## CG5080 (CG5080, isoform A) in Drosophila melanogaster

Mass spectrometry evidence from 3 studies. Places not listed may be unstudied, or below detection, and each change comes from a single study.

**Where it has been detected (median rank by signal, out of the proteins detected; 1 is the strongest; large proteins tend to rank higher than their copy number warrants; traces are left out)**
- whole body	no. 1200 of 3100 (1 study)

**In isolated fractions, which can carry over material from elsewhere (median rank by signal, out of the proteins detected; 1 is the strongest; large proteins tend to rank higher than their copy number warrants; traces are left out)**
- S2 cells, lipid droplets	no. 940 of 4100 (1 study)

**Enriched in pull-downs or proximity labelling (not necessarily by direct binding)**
- biotinylated proteins pulled down from larval hemolymph of Drosophila melanogaster expressing a biotin ligase in the fat body | Golgi Mgat2-TurboID vs lacZ control without TurboID | 20-fold (n=3)
- biotinylated proteins pulled down from larval hemolymph of Drosophila melanogaster expressing a biotin ligase in the fat body | Golgi Mgat2-TurboID vs cytosolic V5-TurboID | 56-fold (n=3)
- biotinylated proteins pulled down from larval hemolymph of Drosophila melanogaster expressing a biotin ligase in the fat body | ER BirA*G3-ER vs lacZ control without TurboID | 12-fold (n=3)